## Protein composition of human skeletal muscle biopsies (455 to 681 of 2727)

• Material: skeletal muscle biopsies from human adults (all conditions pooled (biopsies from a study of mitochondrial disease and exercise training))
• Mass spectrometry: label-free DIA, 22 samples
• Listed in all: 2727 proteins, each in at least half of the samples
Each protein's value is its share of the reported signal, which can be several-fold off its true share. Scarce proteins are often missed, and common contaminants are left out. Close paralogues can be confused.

| Gene | Share (ppm) | Found in |
| --- | --- | --- |
| NDUFA12 | 110 | 22/22 |
| UBE2L3 | 110 | 22/22 |
| DDT | 110 | 22/22 |
| ACADS | 110 | 22/22 |
| CSTB | 110 | 22/22 |
| YWHAZ | 110 | 22/22 |
| SNCB | 110 | 22/22 |
| GPT | 110 | 22/22 |
| HP | 110 | 22/22 |
| APOO | 110 | 22/22 |
| UBE2V1 | 110 | 22/22 |
| EEF1B2 | 110 | 22/22 |
| APRT | 110 | 22/22 |
| MT-CO1 | 110 | 22/22 |
| UBA1 | 110 | 22/22 |
| CANX | 110 | 22/22 |
| NDUFB8 | 100 | 22/22 |
| ETFDH | 100 | 22/22 |
| PSMC6 | 100 | 22/22 |
| GDI2 | 100 | 22/22 |
| A2M | 100 | 22/22 |
| ACP1 | 100 | 22/22 |
| DCN | 100 | 22/22 |
| GLRX5 | 100 | 22/22 |
| COL4A1 | 100 | 22/22 |
| SMTNL1 | 100 | 22/22 |
| EPHX1 | 100 | 22/22 |
| CPT1B | 99 | 22/22 |
| HINT2 | 99 | 22/22 |
| HEBP2 | 98 | 22/22 |
| EEF1G | 97 | 22/22 |
| GPX1 | 97 | 22/22 |
| ATP1B1 | 97 | 22/22 |
| GPS1 | 97 | 22/22 |
| APOC3 | 97 | 22/22 |
| CTSD | 97 | 22/22 |
| EHD2 | 96 | 22/22 |
| BAG3 | 96 | 22/22 |
| COX6A2 | 95 | 22/22 |
| LANCL1 | 94 | 22/22 |
| ADSL | 94 | 22/22 |
| ACO1 | 94 | 22/22 |
| TTR | 94 | 22/22 |
| COQ3 | 93 | 22/22 |
| ALDH5A1 | 93 | 22/22 |
| GSTT1 | 93 | 20/22 |
| REEP5 | 92 | 22/22 |
| HK1 | 92 | 22/22 |
| CAMK2B | 91 | 22/22 |
| RAD23A | 90 | 22/22 |
| LUM | 89 | 22/22 |
| H1-5 | 89 | 22/22 |
| CAPN3 | 89 | 22/22 |
| PACSIN3 | 88 | 22/22 |
| RPS21 | 88 | 22/22 |
| PSMB1 | 88 | 22/22 |
| ATP1A2 | 88 | 22/22 |
| LRPPRC | 88 | 22/22 |
| ALDOC | 87 | 22/22 |
| AK2 | 87 | 22/22 |
| ELOC | 87 | 22/22 |
| MBNL1 | 87 | 22/22 |
| COL4A2 | 86 | 22/22 |
| JSRP1 | 85 | 22/22 |
| MYLK2 | 84 | 22/22 |
| NEDD8 | 84 | 22/22 |
| CAND2 | 84 | 22/22 |
| STIP1 | 84 | 22/22 |
| NDUFA3 | 83 | 22/22 |
| XIRP2 | 83 | 22/22 |
| SMPX | 83 | 22/22 |
| IARS2 | 82 | 22/22 |
| AHCY | 82 | 22/22 |
| ELOB | 82 | 22/22 |
| CAV3 | 82 | 22/22 |
| RAC1 | 82 | 22/22 |
| UBE2V2 | 81 | 22/22 |
| CARM1 | 81 | 22/22 |
| VARS1 | 81 | 22/22 |
| MAPT | 81 | 22/22 |
| CFL1 | 80 | 22/22 |
| SAMM50 | 80 | 22/22 |
| NPM1 | 80 | 22/22 |
| NAXE | 80 | 22/22 |
| GFM1 | 80 | 22/22 |
| DNPH1 | 80 | 22/22 |
| PTGR2 | 79 | 22/22 |
| LIMCH1 | 79 | 22/22 |
| SGCA | 79 | 22/22 |
| ATP1A1 | 79 | 22/22 |
| CAPNS1 | 78 | 22/22 |
| PA2G4 | 78 | 22/22 |
| TECR | 78 | 22/22 |
| NDUFB5 | 78 | 22/22 |
| RPS14 | 77 | 22/22 |
| APOOL | 76 | 22/22 |
| FIS1 | 76 | 22/22 |
| PDIA6 | 76 | 22/22 |
| GBE1 | 76 | 22/22 |
| DCTN2 | 75 | 22/22 |
| NDUFS7 | 75 | 22/22 |
| TUBA1C | 74 | 22/22 |
| AGK | 74 | 22/22 |
| KGD4 | 74 | 22/22 |
| PPP1R3A | 74 | 22/22 |
| CD36 | 73 | 22/22 |
| CDH13 | 73 | 22/22 |
| RPS12 | 73 | 22/22 |
| TMEM38A | 73 | 22/22 |
| NT5C3A | 73 | 22/22 |
| TBCA | 72 | 22/22 |
| GSTM1 | 72 | 22/22 |
| ACSL3 | 71 | 22/22 |
| DHRS7B | 71 | 22/22 |
| HNRNPK | 70 | 22/22 |
| CACNA1S | 70 | 22/22 |
| MAP3K20 | 70 | 22/22 |
| ECI2 | 70 | 22/22 |
| LONP1 | 68 | 22/22 |
| PSMA5 | 68 | 22/22 |
| TAGLN | 68 | 22/22 |
| ALDH7A1 | 68 | 22/22 |
| PCBD2 | 68 | 22/22 |
| A0A1W2PRX2 | 68 | 22/22 |
| ATP5IF1 | 68 | 22/22 |
| RAB1B | 68 | 22/22 |
| EZR | 68 | 22/22 |
| BSG | 68 | 22/22 |
| CLIP1 | 68 | 22/22 |
| HSPB8 | 67 | 22/22 |
| PTGES2 | 67 | 22/22 |
| MARCKS | 67 | 22/22 |
| CAB39 | 67 | 22/22 |
| ACOT13 | 66 | 22/22 |
| CCT8 | 66 | 22/22 |
| DHRS7 | 66 | 22/22 |
| PPP2CB | 66 | 22/22 |
| DCXR | 66 | 22/22 |
| ARPP19 | 66 | 22/22 |
| RPS9 | 65 | 22/22 |
| IDH1 | 65 | 22/22 |
| FGB | 65 | 22/22 |
| CDC37 | 64 | 22/22 |
| MICOS13 | 64 | 22/22 |
| TCP1 | 64 | 22/22 |
| PSMA6 | 64 | 22/22 |
| ADH5 | 63 | 22/22 |
| YWHAB | 63 | 22/22 |
| FGA | 63 | 22/22 |
| SDHD | 63 | 22/22 |
| OLA1 | 63 | 22/22 |
| PPP1CB | 63 | 22/22 |
| CBR1 | 63 | 22/22 |
| ANXA1 | 63 | 22/22 |
| HPR | 63 | 22/22 |
| DAG1 | 63 | 22/22 |
| SAR1A | 63 | 22/22 |
| PBXIP1 | 62 | 22/22 |
| RPS2 | 62 | 22/22 |
| SGCG | 62 | 22/22 |
| MAP4 | 62 | 22/22 |
| CUTA | 62 | 22/22 |
| PGD | 61 | 22/22 |
| MYOZ3 | 61 | 22/22 |
| PLIN3 | 61 | 22/22 |
| PSMF1 | 60 | 22/22 |
| DTNA | 60 | 22/22 |
| RPS5 | 60 | 22/22 |
| RPS20 | 60 | 22/22 |
| LAMA2 | 60 | 22/22 |
| SPTAN1 | 60 | 22/22 |
| PREB | 60 | 22/22 |
| IMPA2 | 60 | 22/22 |
| FYCO1 | 60 | 22/22 |
| PHKA1 | 60 | 22/22 |
| RPL12 | 59 | 22/22 |
| PABPC4 | 59 | 22/22 |
| TIMM9 | 59 | 22/22 |
| PSMA2 | 59 | 22/22 |
| CACNG1 | 59 | 22/22 |
| AHSG | 59 | 22/22 |
| LAMB2 | 59 | 22/22 |
| RPL27A | 59 | 22/22 |
| CAMK2A | 59 | 22/22 |
| ATP6V1A | 58 | 22/22 |
| SERPINB6 | 58 | 22/22 |
| RPL11 | 58 | 22/22 |
| CAVIN4 | 58 | 22/22 |
| LACTB | 58 | 22/22 |
| STBD1 | 57 | 22/22 |
| CAP1 | 57 | 22/22 |
| FGG | 57 | 22/22 |
| AKR1A1 | 57 | 22/22 |
| S100A13 | 57 | 22/22 |
| CAST | 57 | 22/22 |
| TIMM13 | 57 | 22/22 |
| MYL9 | 57 | 22/22 |
| OTUB1 | 57 | 22/22 |
| CRYL1 | 56 | 22/22 |
| APEH | 56 | 22/22 |
| DGLUCY | 56 | 20/22 |
| GCDH | 56 | 22/22 |
| RHOA | 56 | 22/22 |
| RTN3 | 56 | 22/22 |
| PCYOX1 | 56 | 22/22 |
| MTX2 | 56 | 22/22 |
| FABP5 | 55 | 22/22 |
| RDX | 55 | 22/22 |
| ABCE1 | 55 | 22/22 |
| PPM1A | 55 | 22/22 |
| UBE2D2 | 55 | 22/22 |
| MYPN | 55 | 22/22 |
| RAB7A | 54 | 22/22 |
| HSPB3 | 54 | 22/22 |
| NDUFC1 | 54 | 21/22 |
| RPS28 | 54 | 22/22 |
| PSMB4 | 54 | 22/22 |
| CAMK2D | 54 | 22/22 |
| NAE1 | 54 | 22/22 |
| RPS7 | 54 | 22/22 |
| PDAP1 | 54 | 22/22 |
| HIBCH | 54 | 22/22 |
| PSMB3 | 53 | 22/22 |
| RTCA | 53 | 22/22 |
| DHRS7C | 53 | 22/22 |
| USP14 | 53 | 22/22 |
| NIPSNAP3B | 53 | 22/22 |